Akkermansia muciniphila Amuc_0229 Uncharacterized protein

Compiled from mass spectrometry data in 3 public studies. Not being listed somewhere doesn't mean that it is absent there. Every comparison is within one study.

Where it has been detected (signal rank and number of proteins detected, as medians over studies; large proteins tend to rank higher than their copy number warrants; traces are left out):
cultured cells: no. 160 of 950 (2 studies, 20 to 310)

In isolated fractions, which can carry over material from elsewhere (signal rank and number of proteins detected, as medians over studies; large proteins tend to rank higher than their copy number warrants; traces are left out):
cultured cells, extracellular vesicles: no. 81 of 1200 (1 study)
cultured cells, EV-free supernatant: no. 300 of 1000 (1 study)

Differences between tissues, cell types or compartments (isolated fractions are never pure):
extracellular vesicles vs EV-free supernatant [secreted fractions of Akkermansia muciniphila culture medium]: 2x higher (n=3)